Title: Med17 (Mediator of RNA polymerase II transcription subunit 17) in Mus musculus

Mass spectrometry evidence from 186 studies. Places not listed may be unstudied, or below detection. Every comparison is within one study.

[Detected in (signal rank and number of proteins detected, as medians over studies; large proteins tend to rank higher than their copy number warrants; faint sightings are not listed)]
- embryo head; no. 1700 of 7400 (1 study)
- B16-F10 cells; no. 1700 of 7400 (1 study)
- mIMCD3 cells; no. 1500 of 5400 (1 study)
- spermatocytes; no. 1800 of 7000 (1 study)
- cytotoxic T cells; no. 1800 of 6800 (3 studies, 1600 to 3100)
- ML-1 cells; no. 1900 of 7000 (1 study)
- pluripotent stem cells; no. 2200 of 7000 (1 study)
- Th17 cells; no. 2100 of 6000 (1 study)
- round spermatids; no. 2300 of 7000 (1 study)
- ovary; no. 2400 of 7900 (1 study)
- fetal liver HSPCs; no. 1700 of 3800 (1 study)
- somites; no. 2400 of 7500 (1 study)
- lymph node T cells; no. 2400 of 7000 (1 study)
- head; no. 2200 of 5800 (1 study)
- retinal progenitor cells; no. 2100 of 4700 (1 study)
- neocortex; no. 2200 of 5100 (1 study)
- anterior presomitic mesoderm; no. 2700 of 7500 (1 study)
- posterior presomitic mesoderm; no. 2700 of 7400 (1 study)
- blood progenitor cells; no. 2900 of 8300 (1 study)
- spinal cord stem cell cultures; no. 2800 of 7700 (1 study)
- inhibitory forebrain neurons; no. 2000 of 3800 (1 study)
- spermatogonia; no. 2800 of 7300 (1 study)
- blastocyst; no. 2300 of 5100 (2 studies, 1800 to 2800)
- spinal cord neural stem cells; no. 2400 of 5400 (1 study)
- embryo; no. 2500 of 5400 (2 studies, 2400 to 2600)
- NIH-3T3 cells; no. 2800 of 6800 (1 study)
- immortalized bone marrow-derived macrophages; no. 2500 of 5100 (3 studies, 2200 to 3700)
- MII oocytes; no. 2500 of 5200 (2 studies, 2400 to 2600)
- forebrain excitatory neurons; no. 2400 of 4700 (1 study)
- colon epithelium (Mus musculus with Citrobacter rodentium); no. 2800 of 6300 (1 study)
- activated B cells; no. 3100 of 7800 (2 studies)
- embryonic stem cells; no. 2500 of 5000 (23 studies, middle half 2400 to 2900)
- pancreatic epithelial cells; no. 2700 of 5400 (1 study)
- hepatoma cells; no. 3400 of 8600 (1 study)
- colon epithelial cells; no. 3100 of 7300 (2 studies, 2100 to 4100)
- natural killer cells; no. 2500 of 4600 (1 study)
- testis; no. 3300 of 7800 (4 studies, 2400 to 4700)
- oocytes; no. 2600 of 4700 (2 studies, 1800 to 3300)
- MutuDC cells; no. 3000 of 6400 (1 study)
- B cells; no. 3100 of 6800 (2 studies, 2600 to 3600)
- gastruloids; no. 2700 of 5000 (1 study)
- LLC cells; no. 2800 of 5500 (1 study)
- mini-oocytes; no. 3000 of 6000 (1 study)
- pancreatic cancer organoids; no. 2800 of 5100 (1 study)
- embryonic fibroblasts; no. 3200 of 6800 (13 studies, middle half 2700 to 4100)
- CD8+ T cells; no. 3200 of 6800 (9 studies, middle half 2900 to 4000)
- CD4+ T cells; no. 3300 of 7100 (7 studies, 1800 to 4500)
- activated CD4+ T cells; no. 2600 of 4400 (1 study)
- CGR8 cells; no. 3100 of 6000 (1 study)
- bone marrow-derived macrophages; no. 3500 of 7800 (1 study)
- cortical neurons (Mus musculus with West Nile virus); no. 2900 of 4800 (1 study)
- spleen B cells; no. 3200 of 5900 (2 studies, 2900 to 3400)
- full-grown oocytes; no. 2700 of 4200 (1 study)
- podocytes; no. 3600 of 7400 (1 study)
- bone marrow; no. 3700 of 7600 (2 studies)
- LM3 cells; no. 3200 of 5800 (1 study)
- microglia; no. 3600 of 7000 (5 studies, 3400 to 6200)
- hippocampus; no. 3800 of 7800 (2 studies, 1900 to 5700)
- Th2 cells; no. 3600 of 7200 (2 studies, 2700 to 4600)
- Ba/F3 cells; no. 3100 of 5300 (2 studies, 3100 to 3200)
- embryonic cerebral cortex; no. 3400 of 6200 (2 studies, 3200 to 3500)
- heart left ventricle; no. 3100 of 5100 (1 study)
- BMA3.1A7 cells; no. 3200 of 5500 (1 study)
- NSC-34 cells; no. 3400 of 6300 (1 study)
- T cells; no. 3400 of 6100 (3 studies, 2600 to 3900)
- T-cell blasts; no. 2800 of 4100 (1 study)
- primary myoblasts; no. 3400 of 6000 (1 study)
- primary neurons; no. 4200 of 9200 (1 study)
- astrocytes; no. 3600 of 6800 (2 studies, 3000 to 4300)
- muscle stem cells; no. 3400 of 5900 (2 studies, 3200 to 3500)
- naive CD8+ T cells; no. 3000 of 4700 (2 studies, 2900 to 3200)
- N9 microglia; no. 3500 of 6300 (1 study)
- thymus; no. 3900 of 7900 (2 studies, 3500 to 4300)
- C2C12 cells; no. 3800 of 7200 (1 study)
- cortical neurons; no. 3500 of 6200 (4 studies, 2800 to 3800)
- B16 cells; no. 3300 of 5600 (1 study)
- preCFU-E bone marrow progenitors; no. 3000 of 4400 (1 study)
- tenocytes; no. 3600 of 6200 (1 study)
- AML cells; no. 3400 of 5600 (1 study)
- naive CD4+ T cells; no. 3100 of 4500 (1 study)
- immortalized macrophages; no. 3300 of 4900 (1 study)
- liver; no. 4400 of 8600 (5 studies, 1400 to 6200)
- spinal cord macrophages; no. 4400 of 8400 (1 study)
- cerebellum; no. 3600 of 5500 (1 study)
- BV-2 cells; no. 4200 of 7100 (2 studies, 3800 to 4500)
- colon; no. 4600 of 8800 (3 studies, 3600 to 6100)
- J774A.1 cells; no. 3800 of 5900 (1 study)
- RAW264.7 cells; no. 3800 of 5700 (2 studies, 3500 to 4000)
- fibroblasts; no. 4000 of 6400 (2 studies, 2800 to 5200)
- E0771 cells; no. 3900 of 6000 (1 study)
- retina; no. 4300 of 7300 (1 study)
- IMG microglial cells; no. 4500 of 7700 (2 studies, 4400 to 4500)
- spleen; no. 4600 of 8100 (5 studies, 3900 to 5600)
- hematopoietic progenitor cells; no. 4200 of 6600 (1 study)
- large intestine; no. 4400 of 7300 (1 study)
- intestinal epithelial cells; no. 4400 of 7300 (1 study)
- stomach; no. 4600 of 7700 (2 studies, 4000 to 5200)
- kidney glomerulus; no. 4900 of 8800 (1 study)
- small cell lung cancer cells; no. 4000 of 5700 (1 study)
- glomeruli; no. 5200 of 9700 (1 study)
- Neuro-2a cells; no. 4500 of 7200 (2 studies, 4400 to 4500)
- thoracic aorta; no. 4800 of 7900 (1 study)
- brain; no. 5200 of 9400 (3 studies, 5200 to 5400)
- striatum; no. 5100 of 8800 (1 study)
- splenic red pulp macrophages; no. 4400 of 6400 (1 study)
- Hepa 1-6 cells; no. 4800 of 7800 (1 study)
- small intestine; no. 4600 of 6900 (1 study)
- lung; no. 5400 of 9100 (2 studies, 4600 to 6200)
- kidney; no. 5300 of 8200 (3 studies, 3800 to 5400)

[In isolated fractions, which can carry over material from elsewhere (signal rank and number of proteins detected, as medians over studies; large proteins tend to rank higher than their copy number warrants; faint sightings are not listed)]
- embryonic stem cells, chromatin; no. 790 of 5700 (2 studies, 620 to 970)
- C2C12 cells, nucleus; no. 870 of 5800 (1 study)
- forebrain excitatory neurons, nucleus; no. 540 of 2100 (1 study)
- liver, pericentric heterochromatin; no. 570 of 2100 (1 study)
- brain, pericentric heterochromatin; no. 780 of 2800 (1 study)

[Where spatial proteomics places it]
- nucleus, non-chromatin; E14TG2a cells

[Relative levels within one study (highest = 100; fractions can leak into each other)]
- blastocyst 100, morula 59, 8-cell embryo 53, MII oocytes 53, down to 4-cell embryo 13
- microglia 100, BV-2 cells 53, cultured microglia 11
- fractions of neural stem cells: nucleus 100, whole 45, cytosol 35
- fractions of 4T1 cells: small extracellular vesicles 100, 2800 g pellet 51, blebbisomes 41, large extracellular vesicles 36

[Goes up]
- mouse oocytes and preimplantation embryos; 8-cell embryo vs 4-cell embryo: 4-fold (n=3)
- primary B cells from mouse lymph nodes; activated vs naive: 1.7-fold (n=3)
- B cells purified from lymph nodes of adult C57BL/6 mice; anti-IgM + anti-CD40 (40 h) vs naive: 1.6-fold (n=3)
- B cells purified from lymph nodes of adult C57BL/6 mice; anti-IgM + anti-CD40 + IL-4 (40 h) vs naive: 1.7-fold (n=3)
- B cells purified from lymph nodes of adult C57BL/6 mice; anti-IgM + IL-4 (40 h) vs naive: 1.6-fold (n=3)
- blastocysts from C57BL/6J female x PWK/PhJ male mice, cultured in vitro from 8-cell embryos vs full-grown oocytes of C57BL/6J female mice; blastocyst vs full-grown oocyte: 1.7-fold (n=2)
- brain of C57BL/6J mice; 4 weeks vs 1 week of age: 1.7-fold (n=9)
- EpCAM+ colonic epithelial cells sorted from distal colon of C57BL/6 mice; wild-type C. rodentium-attached cells (6 dpi) vs uninfected: 1.4-fold (n=3)
- EpCAM+ colonic epithelial cells sorted from distal colon of C57BL/6 mice; CRM12 C. rodentium-attached cells (6 dpi) vs uninfected: 1.4-fold (n=3)

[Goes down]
- membrane fraction of bone marrow cells from INR leukemic mice co-cultured with bone marrow endothelial cells; Compound 27 Elovl1 inhibitor (7 days) vs vehicle: 2-fold (n=3)
- cultured early preimplantation embryos of mice; untreated culture for 12 h vs 0 h: 4.6-fold (n=2)
- kidney of C57BL/6J mice; 4 weeks vs 1 week of age: 2.6-fold (n=10)
- mouse oocytes and preimplantation embryos; late 1-cell embryo vs MII oocyte: 1.9-fold (n=3)
- mouse oocytes and preimplantation embryos; late 2-cell embryo vs late 1-cell embryo: 1.8-fold (n=3)
- liver of mice; with gut microbiota vs germ-free, both fed palm oil diet: quantified only in GF palm (n=5)
- cultured primary mouse mast cells; IgE and IL-4 vs untreated: 2.9-fold (n=4)
- cultured primary mouse mast cells; IgE, IL-4 and IL-33 vs untreated: 1.6-fold (n=4)
- subcutaneous white adipose tissue of male C57BL/6J mice; cold (5 °C) vs thermoneutral (30 °C), 3 weeks: 1.5-fold (n=5)

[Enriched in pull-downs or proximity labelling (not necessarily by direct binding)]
- anti-FLAG pull-downs from Eif4a2-knockout mouse embryonic stem cells; FLAG-Eif4a2 PTC pull-down vs empty FLAG vector: quantified only in Eif4a2 PTC (n=3)
- streptavidin pull-downs from mouse embryonic stem cells expressing a p300 proximity-labelling fusion; biotin-labelled p300 proximity pull-down vs no-biotin control: quantified only in Plus biotin (n=6)
- streptavidin pull-downs from mouse gastruloids expressing a p300 proximity-labelling fusion; biotin-labelled p300 proximity pull-down vs no-biotin control: 5.4-fold (n=3)

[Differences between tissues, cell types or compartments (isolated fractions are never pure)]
- mouse neural stem cells; nucleus vs whole cell input: 2.2-fold higher (n=4)
- mouse neural stem cells; nucleus vs cytosol: 2.7-fold higher (n=4)